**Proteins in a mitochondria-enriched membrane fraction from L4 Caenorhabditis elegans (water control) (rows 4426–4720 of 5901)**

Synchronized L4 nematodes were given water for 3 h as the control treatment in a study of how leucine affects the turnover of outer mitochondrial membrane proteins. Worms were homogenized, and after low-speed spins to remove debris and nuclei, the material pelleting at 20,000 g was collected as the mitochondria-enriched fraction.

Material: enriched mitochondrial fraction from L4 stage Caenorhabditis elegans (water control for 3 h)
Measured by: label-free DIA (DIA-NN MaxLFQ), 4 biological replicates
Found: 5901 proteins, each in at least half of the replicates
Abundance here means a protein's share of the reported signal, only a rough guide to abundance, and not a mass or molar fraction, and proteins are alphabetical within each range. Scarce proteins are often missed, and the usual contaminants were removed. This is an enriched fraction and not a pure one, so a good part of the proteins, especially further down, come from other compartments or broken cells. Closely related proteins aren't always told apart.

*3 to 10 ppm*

| id | description |
| --- | --- |
| add-1 | Adducin-related protein 1 |
| adm-2 | Disintegrin and metalloproteinase domain-containing protein adm-2 |
| algn-8 | Dolichyl pyrophosphate Glc1Man9GlcNAc2 alpha-1,3-glucosyltransferase |
| atat-2 | Alpha-tubulin N-acetyltransferase 2 |
| B0353.1 | Uncharacterized protein B0353.1 |
| B0412.3a | Foie-gras_1 domain-containing protein |
| bam-2 | Neurexin-related protein bam-2 |
| best-13 | Bestrophin homolog 13 |
| best-17 | Bestrophin homolog 17 |
| bet-1 | Bromodomain-containing protein bet-1 |
| C01B10.3 |  |
| C01B4.7a | MFS domain-containing protein |
| C01G12.8 | Sodium\/potassium-transporting ATPase subunit alpha |
| C01G8.2 | Battenin |
| C02C2.6 | TIP41-like protein |
| C03B1.7 | Uncharacterized protein C03B1.7 |
| C03C11.2 | Anti_prolifrtn domain-containing protein |
| C03H5.1 |  |
| C04E6.11 |  |
| C07F11.1 | TIR domain-containing protein |
| C07H6.4 |  |
| C08F8.2 | ATP-dependent RNA helicase SUV3 homolog, mitochondrial |
| C10G11.5a |  |
| C14B1.8 |  |
| C24G6.6 | Amino_oxidase domain-containing protein |
| C27D8.4 | Epimerase domain-containing protein |
| C29F7.1 | CHK domain-containing protein |
| C30H6.8 | Thioredoxin domain-containing protein |
| C31H2.2 | Col_cuticle_N domain-containing protein |
| C32A3.3a |  |
| C32E8.9 |  |
| C34B2.5 | TPR_REGION domain-containing protein |
| C34D10.2b |  |
| C35D10.14 |  |
| C39E9.11 |  |
| C39H7.4 |  |
| C42D4.6 | Skp1-related protein |
| C43E11.8 | Exocyst complex component 7 |
| C45B2.5 | Gln-synt_C domain-containing protein |
| C47G2.3 | Mitochondrial import inner membrane translocase subunit tim-22 |
| C49C3.9 |  |
| C50B6.2 | SHNi-TPR domain-containing protein |
| C52B11.5 |  |
| C54G10.2a | Replication factor C subunit 1 |
| C55A6.6 |  |
| C55C2.5a |  |
| CD4.2 |  |
| ced-12 | Cell death abnormality protein 12 |
| clec-180 | C-type lectin domain-containing protein 180 |
| clp-4 | Calpain clp-4 |
| clr-1 | Receptor-type tyrosine-protein phosphatase |
| cls-1 | Protein CLASP-1 |
| cnt-2 | Arf-GAP with ANK repeat and PH domain-containing protein cnt-2 |
| cpb-3 | Cytoplasmic polyadenylation element-binding protein 3 |
| cpna-2 | Copine family protein 2 |
| crld-1 | Protein disulfide isomerase crld-1 |
| cyn-9 | Peptidyl-prolyl cis-trans isomerase 9 |
| cyp-13A10 | Putative cytochrome P450 CYP13A10 |
| d1054.10 | DUF1525 domain-containing protein |
| D1086.3 | DUF19 domain-containing protein |
| daf-4 | Cell surface receptor daf-4 |
| dao-5 | Nucleolar protein dao-5 |
| dpl-1 | Transcription factor dpl-1 |
| E01A2.5a | Diphthine--ammonia ligase |
| E01A2.7 |  |
| E01B7.2 |  |
| E02H9.3a |  |
| EGAP9.3 |  |
| enpp-1 | Ectonucleotide pyrophosphatase/phosphodiesterase C27A7.1 |
| epg-5 | Ectopic P granules protein 5 |
| epg-6 | Ectopic P granules protein 6 |
| exc-4 | Chloride intracellular channel exc-4 |
| F01F1.1a | SAC3_GANP domain-containing protein |
| F01F1.4 | FYVE-type domain-containing protein |
| F02D10.5 |  |
| F07A11.4a | Ubiquitin carboxyl-terminal hydrolase |
| F09D12.1 | Ground-like domain-containing protein |
| F11H8.4a |  |
| F12F6.5a | Rho-GAP domain-containing protein |
| F13D11.3 |  |
| F13H8.10a | BPL\/LPL catalytic domain-containing protein |
| F13H8.5b | DB domain-containing protein |
| F15B9.3a |  |
| F15B9.4 | FH2 domain-containing protein |
| F15D4.1 |  |
| F15G9.1 | Uncharacterized protein F15G9.1 |
| F18C12.3 | Serum response factor-binding protein 1 |
| F20D6.5 | CHK domain-containing protein |
| F21D5.1 | Phosphoacetylglucosamine mutase |
| F21D5.5 | Uncharacterized protein F21D5.5 |
| F21H7.5 | Major sperm protein |
| F22E5.1 |  |
| F25B5.3 | Putative cytosolic 5'-nucleotidase 3 |
| F25E2.2a |  |
| F25E5.1 |  |
| F25H5.3a | Pyruvate kinase |
| F26A1.13 | Smr domain-containing protein |
| F26E4.6 | Cytochrome c oxidase polypeptide VIIc |
| F26F12.3a |  |
| F28C1.2c | Regulator of G-protein signaling egl-10 |
| F32B4.2 |  |
| F32B6.3 | Pre-mRNA-splicing factor 18 |
| F32H5.1 | Pept_C1 domain-containing protein |
| F33C8.3 | Tetraspanin |
| F33D11.12 | Palmitoyltransferase |
| F35C11.4 |  |
| F35C8.2 | Protein kinase domain-containing protein |
| F35G2.5a |  |
| F35H10.6 |  |
| F37D6.1 |  |
| F39H12.1 |  |
| F41C3.11 | Nucleotid_trans domain-containing protein |
| F41C3.8a |  |
| F43G9.4 |  |
| F44C8.1 | Cytochrome P450 family |
| F44E2.9 | Uncharacterized protein F44E2.9 |
| F48A11.4a |  |
| F48E8.2 |  |
| F49H12.6a | PlsC domain-containing protein |
| F52C12.6a | Non-specific serine\/threonine protein kinase |
| F53F4.13 |  |
| F54B3.1a |  |
| F54C9.3 |  |
| F55A12.5 |  |
| F55B12.4 |  |
| F56F11.4a | AAA domain-containing protein |
| F58G11.1a |  |
| F58G11.5 |  |
| F58G6.9a | Copper transport protein |
| F59A6.6a | Ribonuclease H1 |
| gad-1 | Gastrulation defective protein 1 |
| gcn-2 | Eukaryotic translation initiation factor 2-alpha kinase gcn-2 |
| ggtb-1 | Probable geranylgeranyl transferase type-2 subunit beta |
| glna-2 | Putative glutaminase 2 |
| gpch-1 | G patch domain-containing protein 1 homolog |
| gpcp-2 | Putative glycerophosphocholine phosphodiesterase GPCPD1 homolog 2 |
| gpr-2/gpr-1 | G-protein regulator 2 |
| gsto-1 | Glutathione transferase omega-1 |
| H28G03.2a |  |
| hda-4 | Histone deacetylase 4 |
| hlb-1 | Liprin-beta homolog |
| K02C4.5 |  |
| K03B4.1 |  |
| K04F10.7 |  |
| K07B1.3 |  |
| K08E3.1 |  |
| K09A11.3 | Cytochrome P450 family |
| K10D2.5 | Uncharacterized protein K10D2.5 |
| K12D12.5 | RNase H type-1 domain-containing protein |
| lep-2 | E3 ubiquitin-protein ligase makorin |
| lin-2 | Protein lin-2 |
| lin-45 | Raf homolog serine/threonine-protein kinase |
| lip-1 | Dual specificity protein phosphatase lip-1 |
| lrk-1 | Leucine-rich repeat serine/threonine-protein kinase 1 |
| M01E5.2 | OBG-type G domain-containing protein |
| M01G5.1 |  |
| M03A1.3 | Cytochrome b561 domain-containing protein |
| M05D6.2 |  |
| M7.2a | Kinesin light chain |
| M7.5 | Ubiquitin-like modifier-activating enzyme ATG7 |
| mab-31 | Male abnormal protein mab-31 |
| mat-1 | Cell division cycle protein 27 homolog |
| mat-3 | Cell division cycle protein 23 homolog |
| mbk-2 | Dual specificity tyrosine-phosphorylation-regulated kinase mbk-2 |
| mcu-1 | Calcium uniporter protein, mitochondrial |
| mdt-20 | Mediator of RNA polymerase II transcription subunit 20 |
| mdt-6 | Mediator of RNA polymerase II transcription subunit 6 |
| mei-1 | Meiotic spindle formation protein mei-1 |
| memb-1 | Golgi SNAP receptor complex member 2 homolog memb-1 |
| mlt-7 | Peroxidase mlt-7 |
| mtm-5 | Myotubularin-related protein 5 |
| ndx-6 | Putative nudix hydrolase 6 |
| nft-1 | Nitrilase and fragile histidine triad fusion protein NitFhit |
| nhr-8 | Nuclear hormone receptor family member nhr-8 |
| nra-1 | Nicotinic receptor-associated protein 1 |
| nxf-2 | Nuclear RNA export factor 2 |
| oaz-1 | Ornithine decarboxylase antizyme |
| pad-2 | GDP-fucose protein O-fucosyltransferase 2 |
| par-6 | Partitioning defective protein 6 |
| pat-12 | Protein pat-12 |
| pcf-11 | Polyadenylation and cleavage factor homolog 11 |
| pid-5 | Protein pid-5 |
| pkc-3 | Protein kinase C-like 3 |
| plk-3 | Serine/threonine-protein kinase plk-3 |
| prx-19 | Putative peroxisomal biogenesis factor 19 |
| pxn-1 | Peroxidasin homolog pxn-1 |
| pycr-4 | Putative pyrroline-5-carboxylate reductase 4 |
| R03H10.2 |  |
| R04B5.5 | Sorbitol dehydrogenase |
| R05F9.1b | BTB domain-containing protein |
| R05H10.3a |  |
| R107.2 | ATP-dependent (S)-NAD(P)H-hydrate dehydratase |
| R119.3 |  |
| R13A5.6 |  |
| rad-50 | DNA repair protein rad-50 |
| rbg-2 | Rab3 GTPase-activating protein regulatory subunit |
| rfl-1 | NEDD8-activating enzyme E1 catalytic subunit |
| rme-6 | Receptor-mediated endocytosis protein 6 |
| rsf-1 | Ras association domain-containing protein 1 homolog |
| sel-5 | Serine/threonine-protein kinase sel-5 |
| sinh-1 | Stress-activated map kinase-interacting protein 1 homolog |
| sir-2.4 | NAD-dependent protein deacetylase sir-2.4 |
| smf-1 | NRAMP-like transporter smf-1 |
| smp-1 | Semaphorin-1A |
| stip-1 | Septin and tuftelin-interacting protein 1 homolog |
| strd-1 | STE20-related kinase adapter protein strd-1 |
| sym-2 | RNA-binding protein sym-2 |
| T02B5.3 | Carboxylic ester hydrolase |
| T02C5.3a |  |
| T03D8.3 | Neuroendocrine protein 7B2 |
| T03F6.3 | Glucosamine-6-phosphate deaminase |
| T05C3.6a |  |
| T05E8.3 |  |
| T06D8.10 |  |
| T08A9.2 |  |
| T08B2.5a |  |
| T09A12.2b | Glutathione peroxidase |
| T12D8.10 |  |
| T14B4.3 |  |
| T18H9.6 |  |
| T19D12.9 | MFS domain-containing protein |
| T19H12.10 | Glucuronosyltransferase |
| T23G7.3 | G-patch domain-containing protein |
| T23H2.2 |  |
| T26A5.2a |  |
| T26A5.6a | UDENN domain-containing protein |
| T27A3.6 | Molybdopterin synthase catalytic subunit |
| T27E9.5 | Phosphatidylserine synthase |
| T28C6.8 | Brain protein I3 |
| timm-17B.1 | Probable mitochondrial import inner membrane translocase subunit tim-17B.1 |
| toca-1 | Transducer of Cdc42-dependent actin assembly protein 1 homolog |
| tofu-2 | Schlafen-like protein 2 |
| usp-46 | Ubiquitin carboxyl-terminal hydrolase 46 |
| vps-52 | Vacuolar protein sorting-associated protein 52 homolog |
| vps-54 | Vacuolar protein sorting-associated protein 54 |
| W02B12.8a | Rho-GAP domain-containing protein |
| W09C5.2 | Septin |
| wago-4 | Argonaute protein wago-4 |
| wdr-48 | WD repeat-containing protein 48 homolog |
| Y105E8A.10a | Non-lysosomal glucosylceramidase |
| Y105E8A.26a |  |
| Y116A8C.10b |  |
| Y119D3B.11 |  |
| Y119D3B.12a |  |
| Y119D3B.14 | Tr-type G domain-containing protein |
| Y32H12A.8a | WD_REPEATS_REGION domain-containing protein |
| Y34B4A.8b | Rho-GAP domain-containing protein |
| Y37D8A.11a |  |
| Y39A1C.4 | Beta-N-acetylhexosaminidase |
| Y39B6A.38 |  |
| Y39B6A.3a | Fe-S_biosyn domain-containing protein |
| Y39G10AR.20 | Tubulin-specific chaperone A |
| Y40B10A.2a |  |
| Y41D4A.5 | Tyrosine-protein phosphatase |
| Y43F8B.1d |  |
| Y45F10A.6a | Rab-GAP TBC domain-containing protein |
| Y46C8AL.1 | C-type lectin domain-containing protein |
| Y48A6B.11c | Regulator of spindle assembly protein 2 |
| Y48E1B.17 | PIG-P domain-containing protein |
| Y48E1B.7 | C2H2-type domain-containing protein |
| Y48G1A.1 |  |
| Y50D4B.4a |  |
| Y50D4C.5a |  |
| Y51F10.10a | UBA domain-containing protein |
| Y52B11A.10 | MI domain-containing protein |
| Y53F4B.21 |  |
| Y53G8AR.8a | ATP synthase subunit s, mitochondrial |
| Y54E10A.14b | Rhomboid domain-containing protein |
| Y54E5A.7a |  |
| Y54G11A.17 |  |
| Y54G11A.2 | Coiled-coil domain-containing protein 25 |
| Y54G11A.7 | Tetratricopeptide repeat protein 38 |
| Y54G2A.11a |  |
| Y54G2A.33 | C-type lectin domain-containing protein |
| Y55F3AL.1a | Sema domain-containing protein |
| Y57A10A.16 | Trafficking protein particle complex subunit 5 |
| Y58A7A.4 | IBR domain-containing protein |
| Y65B4A.8 | CTP_transf_like domain-containing protein |
| Y71H2AM.6a |  |
| Y75B7AL.3 |  |
| Y75B8A.8 |  |
| Y77E11A.11a | Calpain catalytic domain-containing protein |
| Y82E9BR.19 | F-box domain-containing protein |
| Y87G2A.19 | LITAF domain-containing protein |
| ZC123.1 |  |
| ZC250.1a |  |
| ZC250.2 | Glycoprotein-N-acetylgalactosamine 3-beta-galactosyltransferase 1 |
| ZC328.4 | BUB1 N-terminal domain-containing protein |
| ZC376.3 | COesterase domain-containing protein |
| ZK1128.8a | Vacuolar protein sorting-associated protein 29 |
| ZK1236.1 | Translation factor GUF1 homolog, mitochondrial |
| ZK265.7 |  |
| ZK662.6 |  |
| ZK742.3 | Oxidored_FMN domain-containing protein |
| zmp-3 | Matrix metalloproteinase-C |